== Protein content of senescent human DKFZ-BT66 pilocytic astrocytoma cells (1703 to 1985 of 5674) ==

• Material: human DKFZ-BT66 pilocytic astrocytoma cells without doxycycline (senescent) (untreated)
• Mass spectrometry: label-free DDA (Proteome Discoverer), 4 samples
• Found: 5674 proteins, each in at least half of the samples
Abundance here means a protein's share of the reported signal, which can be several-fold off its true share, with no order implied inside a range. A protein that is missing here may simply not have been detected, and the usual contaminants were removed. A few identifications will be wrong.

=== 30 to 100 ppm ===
• AAAS Aladin [Q9NRG9]
• ABCC1 Multidrug resistance-associated protein 1 [P33527]
• ABCD3 ATP-binding cassette sub-family D member 3 [P28288]
• ABHD11 sn-1-specific diacylglycerol lipase ABHD11 [Q8NFV4]
• ABHD12 Lysophosphatidylserine lipase ABHD12 [Q8N2K0]
• ACAT2 Acetyl-CoA acetyltransferase, cytosolic [Q9BWD1]
• ACOT13 Acyl-coenzyme A thioesterase 13 [Q9NPJ3]
• ACP1 Low molecular weight phosphotyrosine protein phosphatase [P24666]
• ADSS2 Adenylosuccinate synthetase isozyme 2 [P30520]
• AFAP1 Actin filament-associated protein 1 [Q8N556]
• AGFG1 Arf-GAP domain and FG repeat-containing protein 1 [P52594]
• AKR1C1 Aldo-keto reductase family 1 member C1 [Q04828]
• ALDH1L2 Mitochondrial 10-formyltetrahydrofolate dehydrogenase [Q3SY69]
• ANKFY1 Rabankyrin-5 [Q9P2R3]
• AP3S1 AP-3 complex subunit sigma-1 [Q92572]
• APEH Acylamino-acid-releasing enzyme [P13798]
• APOBEC3C DNA dC->dU-editing enzyme APOBEC-3C [Q9NRW3]
• APP Amyloid-beta precursor protein [P05067]
• ARL1 ADP-ribosylation factor-like protein 1 [P40616]
• ARSB Arylsulfatase B [P15848]
• ASCC3 Activating signal cointegrator 1 complex subunit 3 [Q8N3C0]
• ATOX1 Copper transport protein ATOX1 [O00244]
• ATP6V0A1 V-type proton ATPase 116 kDa subunit a 1 [Q93050]
• ATXN10 Ataxin-10 [Q9UBB4]
• BAG6 Large proline-rich protein BAG6 [P46379]
• BCS1L Mitochondrial chaperone BCS1 [Q9Y276]
• BID BH3-interacting domain death agonist [P55957]
• BLVRA Biliverdin reductase A [P53004]
• CARHSP1 Calcium-regulated heat-stable protein 1 [Q9Y2V2]
• CASP1 Caspase-1 [P29466]
• CD276 CD276 antigen [Q5ZPR3]
• CD63 CD63 antigen [P08962]
• CDK5RAP3 CDK5 regulatory subunit-associated protein 3 [Q96JB5]
• CDV3 Protein CDV3 homolog [Q9UKY7]
• CENPV Centromere protein V [Q7Z7K6]
• CERS2 Ceramide synthase 2 [Q96G23]
• CHAMP1 Chromosome alignment-maintaining phosphoprotein 1 [Q96JM3]
• CHID1 Chitinase domain-containing protein 1 [Q9BWS9]
• CHMP4B Charged multivesicular body protein 4b [Q9H444]
• CMAS N-acylneuraminate cytidylyltransferase [Q8NFW8]
• CMC1 COX assembly mitochondrial protein homolog [Q7Z7K0]
• CNTNAP1 Contactin-associated protein 1 [P78357]
• COL5A2 Collagen alpha-2(V) chain [P05997]
• COPG2 Coatomer subunit gamma-2 [Q9UBF2]
• COPS2 COP9 signalosome complex subunit 2 [P61201]
• CRKL Crk-like protein [P46109]
• CSTF3 Cleavage stimulation factor subunit 3 [Q12996]
• CTSL Procathepsin L [P07711]
• CYP1B1 Cytochrome P450 1B1 [Q16678]
• DBR1 Lariat debranching enzyme [Q9UK59]
• DCTN4 Dynactin subunit 4 [Q9UJW0]
• DDAH1 N(G),N(G)-dimethylarginine dimethylaminohydrolase 1 [O94760]
• DDAH2 Putative hydrolase DDAH2 [O95865]
• DDX39A ATP-dependent RNA helicase DDX39A [O00148]
• DDX41 Probable ATP-dependent RNA helicase DDX41 [Q9UJV9]
• DDX42 ATP-dependent RNA helicase DDX42 [Q86XP3]
• DDX56 Probable ATP-dependent RNA helicase DDX56 [Q9NY93]
• DGKA Diacylglycerol kinase alpha [P23743]
• DIAPH1 Protein diaphanous homolog 1 [O60610]
• DKC1 H/ACA ribonucleoprotein complex subunit DKC1 [O60832]
• DNAJB1 DnaJ homolog subfamily B member 1 [P25685]
• DNAJC11 DnaJ homolog subfamily C member 11 [Q9NVH1]
• DNAJC5 DnaJ homolog subfamily C member 5 [Q9H3Z4]
• DNASE2 Deoxyribonuclease-2-alpha [O00115]
• DPF2 Zinc finger protein ubi-d4 [Q92785]
• DPP3 Dipeptidyl peptidase 3 [Q9NY33]
• DRG1 Developmentally-regulated GTP-binding protein 1 [Q9Y295]
• DST Dystonin [Q03001]
• DUT Deoxyuridine 5'-triphosphate nucleotidohydrolase, mitochondrial [P33316]
• EBP 3-beta-hydroxysteroid-Delta(8),Delta(7)-isomerase [Q15125]
• EDF1 Endothelial differentiation-related factor 1 [O60869]
• EFL1 Elongation factor-like GTPase 1 [Q7Z2Z2]
• EIF2AK2 Interferon-induced, double-stranded RNA-activated protein kinase [P19525]
• EIF4G3 Eukaryotic translation initiation factor 4 gamma 3 [O43432]
• EMC2 ER membrane protein complex subunit 2 [Q15006]
• EML1 Echinoderm microtubule-associated protein-like 1 [O00423]
• ENSEMBL:ENSBTAP00000016046 (Bos taurus) similar to fibulin-1 C isoform 1
• ETFDH Electron transfer flavoprotein-ubiquinone oxidoreductase, mitochondrial [Q16134]
• EXOC1 Exocyst complex component 1 [Q9NV70]
• FAM162A Protein FAM162A [Q96A26]
• FAM177A1 Protein FAM177A1 [Q8N128]
• FBN1 Fibrillin-1 [P35555]
• FECH Ferrochelatase, mitochondrial [P22830]
• FERMT2 Fermitin family homolog 2 [Q96AC1]
• FHL1 Four and a half LIM domains protein 1 [Q13642]
• FIP1L1 Pre-mRNA 3'-end-processing factor FIP1 [Q6UN15]
• FIS1 Mitochondrial fission 1 protein [Q9Y3D6]
• FUCA1 Tissue alpha-L-fucosidase [P04066]
• GALE UDP-glucose 4-epimerase [Q14376]
• GFM1 Elongation factor G, mitochondrial [Q96RP9]
• GGT5 Glutathione hydrolase 5 proenzyme [P36269]
• GK Glycerol kinase [P32189]
• GM2A Ganglioside GM2 activator [P17900]
• GMPPB Mannose-1-phosphate guanylyltransferase catalytic subunit beta [Q9Y5P6]
• GNA11 Guanine nucleotide-binding protein subunit alpha-11 [P29992]
• GNL3 Guanine nucleotide-binding protein-like 3 [Q9BVP2]
• GNPDA1 Glucosamine-6-phosphate deaminase 1 [P46926]
• GOLIM4 Golgi integral membrane protein 4 [O00461]
• GOPC Golgi-associated PDZ and coiled-coil motif-containing protein [Q9HD26]
• GRAMD1A Protein Aster-A [Q96CP6]
• GREM1 Gremlin-1 [O60565]
• GRN Progranulin [P28799]
• H1-10 Histone H1.10 [Q92522]
• HCCS Holocytochrome c-type synthase [P53701]
• HDAC2 Histone deacetylase 2 [Q92769]
• HDGFL2 Hepatoma-derived growth factor-related protein 2 [Q7Z4V5]
• HEBP2 Heme-binding protein 2 [Q9Y5Z4]
• HGS Hepatocyte growth factor-regulated tyrosine kinase substrate [O14964]
• HMOX2 Heme oxygenase 2 [P30519]
• HPRT1 Hypoxanthine-guanine phosphoribosyltransferase [P00492]
• IFIT1 Antiviral innate immune response effector IFIT1 [P09914]
• IFIT3 Interferon-induced protein with tetratricopeptide repeats 3 [O14879]
• ISYNA1 Inositol-3-phosphate synthase 1 [Q9NPH2]
• ITGA1 Integrin alpha-1 [P56199]
• ITGB3 Integrin beta-3 [P05106]
• ITPA Inosine triphosphate pyrophosphatase [Q9BY32]
• KPNA6 Importin subunit alpha-7 [O60684]
• LACTB Serine beta-lactamase-like protein LACTB, mitochondrial [P83111]
• LANCL1 Glutathione S-transferase LANCL1 [O43813]
• LARP1 La-related protein 1 [Q6PKG0]
• LEMD2 LEM domain-containing protein 2 [Q8NC56]
• LNPEP Leucyl-cystinyl aminopeptidase [Q9UIQ6]
• LOXL2 Lysyl oxidase homolog 2 [Q9Y4K0]
• LRRFIP2 Leucine-rich repeat flightless-interacting protein 2 [Q9Y608]
• LSS Lanosterol synthase [P48449]
• LTBP1 Latent-transforming growth factor beta-binding protein 1 [Q14766]
• LUZP1 Leucine zipper protein 1 [Q86V48]
• MACROH2A2 Core histone macro-H2A.2 [Q9P0M6]
• MAGT1 Dolichyl-diphosphooligosaccharide--protein glycosyltransferase subunit MAGT1 [Q9H0U3]
• MAN2A1 Alpha-mannosidase 2 [Q16706]
• MAP1S Microtubule-associated protein 1S [Q66K74]
• MBNL1 Muscleblind-like protein 1 [Q9NR56]
• MBOAT7 Membrane-bound acylglycerophosphatidylinositol O-acyltransferase MBOAT7 [Q96N66]
• MECP2 Methyl-CpG-binding protein 2 [P51608]
• MFF Mitochondrial fission factor [Q9GZY8]
• MKI67 Proliferation marker protein Ki-67 [P46013]
• MMAB Corrinoid adenosyltransferase MMAB [Q96EY8]
• MMP2 72 kDa type IV collagenase [P08253]
• MOXD1 DBH-like monooxygenase protein 1 [Q6UVY6]
• MPST 3-mercaptopyruvate sulfurtransferase [P25325]
• MRI1 Methylthioribose-1-phosphate isomerase [Q9BV20]
• MRPL15 Large ribosomal subunit protein uL15m [Q9P015]
• MRPL39 Large ribosomal subunit protein mL39 [Q9NYK5]
• MRPL44 Large ribosomal subunit protein mL44 [Q9H9J2]
• MTA2 Metastasis-associated protein MTA2 [O94776]
• MTX2 Metaxin-2 [O75431]
• NAA15 N-alpha-acetyltransferase 15, NatA auxiliary subunit [Q9BXJ9]
• NAT10 RNA cytidine acetyltransferase [Q9H0A0]
• NAXD ATP-dependent (S)-NAD(P)H-hydrate dehydratase [Q8IW45]
• NCBP2 Nuclear cap-binding protein subunit 2 [P52298]
• NDUFA11 NADH dehydrogenase [ubiquinone] 1 alpha subcomplex subunit 11 [Q86Y39]
• NDUFA2 NADH dehydrogenase [ubiquinone] 1 alpha subcomplex subunit 2 [O43678]
• NDUFB11 NADH dehydrogenase [ubiquinone] 1 beta subcomplex subunit 11, mitochondrial [Q9NX14]
• NDUFB4 NADH dehydrogenase [ubiquinone] 1 beta subcomplex subunit 4 [O95168]
• NEDD1 Protein NEDD1 [Q8NHV4]
• NENF Neudesin [Q9UMX5]
• NEU1 Sialidase-1 [Q99519]
• NHERF1 Na(+)/H(+) exchange regulatory cofactor NHE-RF1 [O14745]
• NIPSNAP3A Protein NipSnap homolog 3A [Q9UFN0]
• NT5DC1 5'-nucleotidase domain-containing protein 1 [Q5TFE4]
• NUDCD3 NudC domain-containing protein 3 [Q8IVD9]
• NUP35 Nucleoporin NUP35 [Q8NFH5]
• NUP85 Nuclear pore complex protein Nup85 [Q9BW27]
• NUP88 Nuclear pore complex protein Nup88 [Q99567]
• NXF1 Nuclear RNA export factor 1 [Q9UBU9]
• OSBP Oxysterol-binding protein 1 [P22059]
• OSGEP tRNA N6-adenosine threonylcarbamoyltransferase [Q9NPF4]
• OXSR1 Serine/threonine-protein kinase OSR1 [O95747]
• P3H4 Endoplasmic reticulum protein SC65 [Q92791]
• PAPOLA Poly(A) polymerase alpha [P51003]
• PAPSS1 Bifunctional 3'-phosphoadenosine 5'-phosphosulfate synthase 1 [O43252]
• PARP4 Protein mono-ADP-ribosyltransferase PARP4 [Q9UKK3]
• PC Pyruvate carboxylase, mitochondrial [P11498]
• PCNP PEST proteolytic signal-containing nuclear protein [Q8WW12]
• PCYT1A Choline-phosphate cytidylyltransferase A [P49585]
• PDAP1 28 kDa heat- and acid-stable phosphoprotein [Q13442]
• PDCD4 Programmed cell death protein 4 [Q53EL6]
• PDCD5 Programmed cell death protein 5 [O14737]
• PEF1 Peflin [Q9UBV8]
• PFDN4 Prefoldin subunit 4 [Q9NQP4]
• PHRF1 PHD and RING finger domain-containing protein 1 [Q9P1Y6]
• PNPLA6 Patatin-like phospholipase domain-containing protein 6 [Q8IY17]
• POLG DNA polymerase subunit gamma-1 [P54098]
• POLR1C DNA-directed RNA polymerases I and III subunit RPAC1 [O15160]
• POLR2A DNA-directed RNA polymerase II subunit RPB1 [P24928]
• POTEI POTE ankyrin domain family member I [P0CG38]
• PPM1G Protein phosphatase 1G [O15355]
• PPP1R14B Protein phosphatase 1 regulatory subunit 14B [Q96C90]
• PPP2R2A Serine/threonine-protein phosphatase 2A 55 kDa regulatory subunit B alpha isoform [P63151]
• PPP4C Serine/threonine-protein phosphatase 4 catalytic subunit [P60510]
• PRPSAP2 Phosphoribosyl pyrophosphate synthase-associated protein 2 [O60256]
• PSMB6 Proteasome subunit beta type-6 [P28072]
• PTGS1 Prostaglandin G/H synthase 1 [P23219]
• PTK7 Inactive tyrosine-protein kinase 7 [Q13308]
• PTPA Serine/threonine-protein phosphatase 2A activator [Q15257]
• PTPN23 Tyrosine-protein phosphatase non-receptor type 23 [Q9H3S7]
• PXN Paxillin [P49023]
• RAB13 Ras-related protein Rab-13 [P51153]
• RAB27B Ras-related protein Rab-27B [O00194]
• RAB3B Ras-related protein Rab-3B [P20337]
• RAB8A Ras-related protein Rab-8A [P61006]
• RABAC1 Prenylated Rab acceptor protein 1 [Q9UI14]
• RABL6 Rab-like protein 6 [Q3YEC7]
• RANBP3 Ran-binding protein 3 [Q9H6Z4]
• RAPH1 Ras-associated and pleckstrin homology domains-containing protein 1 [Q70E73]
• RBM10 RNA-binding protein 10 [P98175]
• RBM15 RNA-binding protein 15 [Q96T37]
• RER1 Protein RER1 [O15258]
• RFC4 Replication factor C subunit 4 [P35249]
• RIN1 Ras and Rab interactor 1 [Q13671]
• RNMT mRNA cap guanine-N(7) methyltransferase [O43148]
• RPRD1A Regulation of nuclear pre-mRNA domain-containing protein 1A [Q96P16]
• RPRD2 Regulation of nuclear pre-mRNA domain-containing protein 2 [Q5VT52]
• RRAGB Ras-related GTP-binding protein B [Q5VZM2]
• RRAS Ras-related protein R-Ras [P10301]
• RRM1 Ribonucleoside-diphosphate reductase large subunit [P23921]
• RTCA RNA 3'-terminal phosphate cyclase [O00442]
• RTN1 Reticulon-1 [Q16799]
• SCAF1 Splicing factor, arginine/serine-rich 19 [Q9H7N4]
• SDF2L1 Stromal cell-derived factor 2-like protein 1 [Q9HCN8]
• SDF4 45 kDa calcium-binding protein [Q9BRK5]
• SEC16A Protein transport protein Sec16A [O15027]
• SEC61G Protein transport protein Sec61 subunit gamma [P60059]
• SEC62 Translocation protein SEC62 [Q99442]
• SEPTIN8 Septin-8 [Q92599]
• SF3B4 Splicing factor 3B subunit 4 [Q15427]
• SLC25A4 ADP/ATP translocase 1 [P12235]
• SLTM SAFB-like transcription modulator [Q9NWH9]
• SNRPC U1 small nuclear ribonucleoprotein C [P09234]
• SNX1 Sorting nexin-1 [Q13596]
• SNX27 Sorting nexin-27 [Q96L92]
• SORBS2 Sorbin and SH3 domain-containing protein 2 [O94875]
• SP100 Nuclear autoantigen Sp-100 [P23497]
• SPAG9 C-Jun-amino-terminal kinase-interacting protein 4 [O60271]
• SPRYD4 SPRY domain-containing protein 4 [Q8WW59]
• SRSF11 Serine/arginine-rich splicing factor 11 [Q05519]
• STX12 Syntaxin-12 [Q86Y82]
• STXBP1 Syntaxin-binding protein 1 [P61764]
• SUGT1 Protein SGT1 homolog [Q9Y2Z0]
• SUN1 SUN domain-containing protein 1 [O94901]
• SWAP70 Switch-associated protein 70 [Q9UH65]
• SYPL1 Synaptophysin-like protein 1 [Q16563]
• TAF15 TATA-binding protein-associated factor 2N [Q92804]
• TBC1D24 TBC1 domain family member 24 [Q9ULP9]
• TBCB Tubulin-folding cofactor B [Q99426]
• TBL1XR1 F-box-like/WD repeat-containing protein TBL1XR1 [Q9BZK7]
• TCEAL3 Transcription elongation factor A protein-like 3 [Q969E4]
• THOP1 Thimet oligopeptidase [P52888]
• TIMM50 Mitochondrial import inner membrane translocase subunit TIM50 [Q3ZCQ8]
• TIMM9 Mitochondrial import inner membrane translocase subunit Tim9 [Q9Y5J7]
• TIMP3 Metalloproteinase inhibitor 3 [P35625]
• TLN2 Talin-2 [Q9Y4G6]
• TM9SF1 Transmembrane 9 superfamily member 1 [O15321]
• TMEM161A Transmembrane protein 161A [Q9NX61]
• TMEM263 Transmembrane protein 263 [Q8WUH6]
• TOMM34 Mitochondrial import receptor subunit TOM34 [Q15785]
• TOR1AIP2 Torsin-1A-interacting protein 2 [Q8NFQ8]
• TRAPPC4 Trafficking protein particle complex subunit 4 [Q9Y296]
• TRIP10 Cdc42-interacting protein 4 [Q15642]
• TRIP12 E3 ubiquitin-protein ligase TRIP12 [Q14669]
• TRMT10C tRNA methyltransferase 10 homolog C [Q7L0Y3]
• TUBG1 Tubulin gamma-1 chain [P23258]
• TWF1 Twinfilin-1 [Q12792]
• UBE2D3 Ubiquitin-conjugating enzyme E2 D3 [P61077]
• UBXN1 UBX domain-containing protein 1 [Q04323]
• UFD1 Ubiquitin recognition factor in ER-associated degradation protein 1 [Q92890]
• UGGT2 UDP-glucose:glycoprotein glucosyltransferase 2 [Q9NYU1]
• UNC45A Protein unc-45 homolog A [Q9H3U1]
• UQCRH Cytochrome b-c1 complex subunit 6, mitochondrial [P07919]
• UROD Uroporphyrinogen decarboxylase [P06132]
• USP9X Ubiquitin carboxyl-terminal hydrolase 9X [Q93008]
• VAMP2 Vesicle-associated membrane protein 2 [P63027]
• VCAM1 Vascular cell adhesion protein 1 [P19320]
• VKORC1 Vitamin K epoxide reductase complex subunit 1 [Q9BQB6]
• VPS26A Vacuolar protein sorting-associated protein 26A [O75436]
• WDR18 WD repeat-containing protein 18 [Q9BV38]
• XPNPEP1 Xaa-Pro aminopeptidase 1 [Q9NQW7]
• XPO5 Exportin-5 [Q9HAV4]
• YLPM1 YLP motif-containing protein 1 [P49750]
• YME1L1 ATP-dependent zinc metalloprotease YME1L1 [Q96TA2]
• ZC3H14 Zinc finger CCCH domain-containing protein 14 [Q6PJT7]
• ZMPSTE24 CAAX prenyl protease 1 homolog [O75844]
• ZNF638 Zinc finger protein 638 [Q14966]